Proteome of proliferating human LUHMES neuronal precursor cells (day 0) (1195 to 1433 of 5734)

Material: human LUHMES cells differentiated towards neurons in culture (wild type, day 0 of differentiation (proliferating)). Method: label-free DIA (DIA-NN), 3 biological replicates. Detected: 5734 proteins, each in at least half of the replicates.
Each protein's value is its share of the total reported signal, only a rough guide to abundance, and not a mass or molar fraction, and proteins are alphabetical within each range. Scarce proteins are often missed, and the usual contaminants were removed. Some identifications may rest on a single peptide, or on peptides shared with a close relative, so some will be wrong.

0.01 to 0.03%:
gene,description
ABCB6,ATP-binding cassette sub-family B member 6
ABCD3,ATP-binding cassette sub-family D member 3
ACSL1,Long-chain-fatty-acid--CoA ligase 1
ACSL3,Fatty acid CoA ligase Acsl3
AK1,Adenylate kinase isoenzyme 1
AK3,"GTP:AMP phosphotransferase AK3, mitochondrial"
AK4,"Adenylate kinase 4, mitochondrial"
AK6,Adenylate kinase isoenzyme 6
APOO,MICOS complex subunit MIC26
ARL2,ADP-ribosylation factor-like protein 2
ARMC6,Armadillo repeat-containing protein 6
ARPC2,Actin-related protein 2/3 complex subunit 2
ARPC5L,Actin-related protein 2/3 complex subunit 5-like protein
ARPP19,cAMP-regulated phosphoprotein 19
ATXN2L,Ataxin-2-like protein
BDH2,Dehydrogenase/reductase SDR family member 6
BIN1,Myc box-dependent-interacting protein 1
BMS1,Ribosome biogenesis protein BMS1 homolog
CCDC86,Coiled-coil domain-containing protein 86
CD81,CD81 antigen
CDK2,Cyclin-dependent kinase 2
CDV3,Protein CDV3 homolog
CHCHD3,MICOS complex subunit MIC19
CHERP,Calcium homeostasis endoplasmic reticulum protein
CIAO1,Probable cytosolic iron-sulfur protein assembly protein CIAO1
CIAPIN1,Anamorsin
CISD1,CDGSH iron-sulfur domain-containing protein 1
CNOT1,CCR4-NOT transcription complex subunit 1
COA7,Cytochrome c oxidase assembly factor 7
COPE,Coatomer subunit epsilon
COPG1,Coatomer subunit gamma-1
COPG2,Coatomer subunit gamma-2
COPS2,COP9 signalosome complex subunit 2
COPS6,COP9 signalosome complex subunit 6
CORO1C,Coronin-1C
CPSF3,Cleavage and polyadenylation specificity factor subunit 3
CSNK2A2,Casein kinase II subunit alpha'
CTBP2,C-terminal-binding protein 2
DARS2,"Aspartate--tRNA ligase, mitochondrial"
DCAF13,DDB1- and CUL4-associated factor 13
DDI2,Protein DDI1 homolog 2
DDX23,Probable ATP-dependent RNA helicase DDX23
DDX54,ATP-dependent RNA helicase DDX54
DDX56,Probable ATP-dependent RNA helicase DDX56
DERL1,Derlin-1
DHFR,Dihydrofolate reductase
DIS3,Exosome complex exonuclease RRP44
DNAAF5,Dynein axonemal assembly factor 5
DNAJC2,DnaJ homolog subfamily C member 2
DNPH1,5-hydroxymethyl-dUMP N-hydrolase
DPM1,Dolichol-phosphate mannosyltransferase subunit 1
DSTN,Destrin
EARS2,"Nondiscriminating glutamyl-tRNA synthetase EARS2, mitochondrial"
ECH1,"Delta(3,5)-Delta(2,4)-dienoyl-CoA isomerase, mitochondrial"
ECI1,"Enoyl-CoA delta isomerase 1, mitochondrial"
EIF1,Eukaryotic translation initiation factor 1
EIF2B3,Translation initiation factor eIF2B subunit gamma
EIF2B4,Translation initiation factor eIF2B subunit delta
ELOVL5,Very long chain fatty acid elongase 5
ENSA,Alpha-endosulfine
EPB41L3,Band 4.1-like protein 3
ESYT1,Extended synaptotagmin-1
ETFA,"Electron transfer flavoprotein subunit alpha, mitochondrial"
EXOSC10,Exosome complex component 10
EXOSC4,Exosome complex component RRP41
EXOSC5,Exosome complex component RRP46
EXOSC9,Exosome complex component RRP45
FAM98B,Protein FAM98B
FASTKD2,"FAST kinase domain-containing protein 2, mitochondrial"
FKBP10,Peptidyl-prolyl cis-trans isomerase FKBP10
G3BP2,Ras GTPase-activating protein-binding protein 2
GADD45GIP1,Large ribosomal subunit protein mL64
GAPVD1,GTPase-activating protein and VPS9 domain-containing protein 1
GFM1,"Elongation factor G, mitochondrial"
GFPT1,Glutamine--fructose-6-phosphate aminotransferase [isomerizing] 1
GLUL,Glutamine synthetase
GOLT1B,Vesicle transport protein GOT1B
GPD2,"Glycerol-3-phosphate dehydrogenase, mitochondrial"
GPX1,Glutathione peroxidase 1
GSS,Glutathione synthetase
HIBCH,"3-hydroxyisobutyryl-CoA hydrolase, mitochondrial"
HPRT1,Hypoxanthine-guanine phosphoribosyltransferase
HSD17B4,Peroxisomal multifunctional enzyme type 2
HSP90AA4P,Putative heat shock protein HSP 90-alpha A4
HSPA4L,Heat shock 70 kDa protein 4L
HYPK,Huntingtin-interacting protein K
IMPA1,Inositol monophosphatase 1
IRGQ,Immunity-related GTPase family Q protein
KDM1A,Lysine-specific histone demethylase 1A
KIF1A,Kinesin-like protein KIF1A
KIF5B,Kinesin-1 heavy chain
KPNA3,Importin subunit alpha-4
LARP4,La-related protein 4
LAS1L,Ribosomal biogenesis protein LAS1L
LETM1,Mitochondrial proton/calcium exchanger protein
LSM12,Protein LSM12
LUC7L,Putative RNA-binding protein Luc7-like 1
MAGED2,Melanoma-associated antigen D2
MANF,Mesencephalic astrocyte-derived neurotrophic factor
MAPK1,Mitogen-activated protein kinase 1
MAPK15,Mitogen-activated protein kinase 15
MPDU1,Mannose-P-dolichol utilization defect 1 protein
MRE11,Double-strand break repair protein MRE11
MRPL15,Large ribosomal subunit protein uL15m
MRPL17,Large ribosomal subunit protein bL17m
MRPL38,Large ribosomal subunit protein mL38
MRPS2,Small ribosomal subunit protein uS2m
MRPS28,Small ribosomal subunit protein bS1m
MRPS5,Small ribosomal subunit protein uS5m
MSI1,RNA-binding protein Musashi homolog 1
MSI2,RNA-binding protein Musashi homolog 2
MTAP,S-methyl-5'-thioadenosine phosphorylase
MYO1B,Unconventional myosin-Ib
NDUFA13,NADH dehydrogenase [ubiquinone] 1 alpha subcomplex subunit 13
NDUFA2,NADH dehydrogenase [ubiquinone] 1 alpha subcomplex subunit 2
NDUFA5,NADH dehydrogenase [ubiquinone] 1 alpha subcomplex subunit 5
NDUFA8,NADH dehydrogenase [ubiquinone] 1 alpha subcomplex subunit 8
NDUFA9,"NADH dehydrogenase [ubiquinone] 1 alpha subcomplex subunit 9, mitochondrial"
NDUFAF2,NADH dehydrogenase [ubiquinone] 1 alpha subcomplex assembly factor 2
NDUFS7,"NADH dehydrogenase [ubiquinone] iron-sulfur protein 7, mitochondrial"
NEFM,Neurofilament medium polypeptide
NIFK,MKI67 FHA domain-interacting nucleolar phosphoprotein
NNT,"NAD(P) transhydrogenase, mitochondrial"
NOC4L,Nucleolar complex protein 4 homolog
NOP9,Nucleolar protein 9
NRAS,GTPase NRas
NSF,Vesicle-fusing ATPase
NSFL1C,NSFL1 cofactor p47
NT5DC2,5'-nucleotidase domain-containing protein 2
NUDCD1,NudC domain-containing protein 1
NUDT3,Diphosphoinositol polyphosphate phosphohydrolase 1
NUMA1,Nuclear mitotic apparatus protein 1
NUP107,Nuclear pore complex protein Nup107
NUP133,Nuclear pore complex protein Nup133
NUP160,Nuclear pore complex protein Nup160
NUP188,Nucleoporin NUP188
NUP37,Nucleoporin Nup37
NUP43,Nucleoporin Nup43
NUP50,Nuclear pore complex protein Nup50
OCIAD1,OCIA domain-containing protein 1
PAFAH1B1,Platelet-activating factor acetylhydrolase IB subunit beta
PAIP1,Polyadenylate-binding protein-interacting protein 1
PCMT1,Protein-L-isoaspartate(D-aspartate) O-methyltransferase
PCNP,PEST proteolytic signal-containing nuclear protein
PDCD10,Programmed cell death protein 10
PDS5A,Sister chromatid cohesion protein PDS5 homolog A
PDYN,Proenkephalin-B
PELP1,"Proline-, glutamic acid- and leucine-rich protein 1"
PFKM,"ATP-dependent 6-phosphofructokinase, muscle type"
PGM2,Phosphopentomutase
PLK1,Serine/threonine-protein kinase PLK1
POLDIP2,Polymerase delta-interacting protein 2
POLR1C,DNA-directed RNA polymerases I and III subunit RPAC1
POLR1G,DNA-directed RNA polymerase I subunit RPA34
POLR2B,DNA-directed RNA polymerase II subunit RPB2
POLR2C,DNA-directed RNA polymerase II subunit RPB3
POLR2L,"DNA-directed RNA polymerases I, II, and III subunit RPABC5"
PPIH,Peptidyl-prolyl cis-trans isomerase H
PPP3CA,Protein phosphatase 3 catalytic subunit alpha
PQBP1,Polyglutamine-binding protein 1
PRIM2,DNA primase large subunit
PRPF38A,Pre-mRNA-splicing factor 38A
PRPF4,U4/U6 small nuclear ribonucleoprotein Prp4
PRPF40A,Pre-mRNA-processing factor 40 homolog A
PRPSAP2,Phosphoribosyl pyrophosphate synthase-associated protein 2
PRXL2A,Peroxiredoxin-like 2A
PSMD9,26S proteasome non-ATPase regulatory subunit 9
PSMF1,Proteasome inhibitor PI31 subunit
PTCD3,Small ribosomal subunit protein mS39
PTPA,Serine/threonine-protein phosphatase 2A activator
QPRT,Nicotinate-nucleotide pyrophosphorylase [carboxylating]
QTRT1,Queuine tRNA-ribosyltransferase catalytic subunit 1
RAB10,Ras-related protein Rab-10
RAB18,Ras-related protein Rab-18
RAB21,Ras-related protein Rab-21
RABL6,Rab-like protein 6
RALYL,RNA-binding Raly-like protein
RBM17,Splicing factor 45
RBX1,E3 ubiquitin-protein ligase RBX1
RCL1,RNA 3'-terminal phosphate cyclase-like protein
RDX,Radixin
RECQL,ATP-dependent DNA helicase Q1
REXO2,"Oligoribonuclease, mitochondrial"
RFC4,Replication factor C subunit 4
RNPEP,Aminopeptidase B
RPL36AL,Ribosomal protein eL42-like
RRP1,Ribosomal RNA processing protein 1 homolog A
SAAL1,Protein SAAL1
SAFB2,Scaffold attachment factor B2
SCCPDH,Saccharopine dehydrogenase-like oxidoreductase
SCP2,Sterol carrier protein 2
SEC22B,Vesicle-trafficking protein SEC22b
SEC61A1,Protein transport protein Sec61 subunit alpha isoform 1
SEC61B,Protein transport protein Sec61 subunit beta
SLC25A10,Mitochondrial dicarboxylate carrier
SLC25A11,Mitochondrial 2-oxoglutarate/malate carrier protein
SLK,STE20-like serine/threonine-protein kinase
SMAD2,Mothers against decapentaplegic homolog 2
SMARCB1,SWI/SNF-related matrix-associated actin-dependent regulator of chromatin subfamily B member 1
SMC2,Structural maintenance of chromosomes protein 2
SNX2,Sorting nexin-2
SON,Protein SON
SPCS3,Signal peptidase complex subunit 3
SPTBN1,"Spectrin beta chain, non-erythrocytic 1"
SRP72,Signal recognition particle subunit SRP72
SSR3,Translocon-associated protein subunit gamma
STAU1,Double-stranded RNA-binding protein Staufen homolog 1
STT3B,Dolichyl-diphosphooligosaccharide--protein glycosyltransferase subunit STT3B
TBC1D15,TBC1 domain family member 15
TBC1D4,TBC1 domain family member 4
TBRG4,FAST kinase domain-containing protein 4
THOC2,THO complex subunit 2
TIMM8A,Mitochondrial import inner membrane translocase subunit Tim8 A
TMED10,Transmembrane emp24 domain-containing protein 10
TOMM5,Mitochondrial import receptor subunit TOM5 homolog
TPR,Nucleoprotein TPR
TRIP13,Pachytene checkpoint protein 2 homolog
TRMT10C,tRNA methyltransferase 10 homolog C
TTC1,Tetratricopeptide repeat protein 1
TUT4,Terminal uridylyltransferase 4
TWF2,Twinfilin-2
UBE2C,Ubiquitin-conjugating enzyme E2 C
UBFD1,Ubiquitin domain-containing protein UBFD1
UCHL3,Ubiquitin carboxyl-terminal hydrolase isozyme L3
UCK2,Uridine-cytidine kinase 2
UFM1,Ubiquitin-fold modifier 1
UROD,Uroporphyrinogen decarboxylase
USP10,Ubiquitin carboxyl-terminal hydrolase 10
USP7,Ubiquitin carboxyl-terminal hydrolase 7
UTP14A,U3 small nucleolar RNA-associated protein 14 homolog A
UTP20,Small subunit processome component 20 homolog
UTP4,U3 small nucleolar RNA-associated protein 4 homolog
VCL,Vinculin
VPS4A,Vacuolar protein sorting-associated protein 4A
VPS4B,Vacuolar protein sorting-associated protein 4B
WDR12,Ribosome biogenesis protein WDR12
WDR18,WD repeat-containing protein 18
YARS2,"Tyrosine--tRNA ligase, mitochondrial"
ZC3H15,Zinc finger CCCH domain-containing protein 15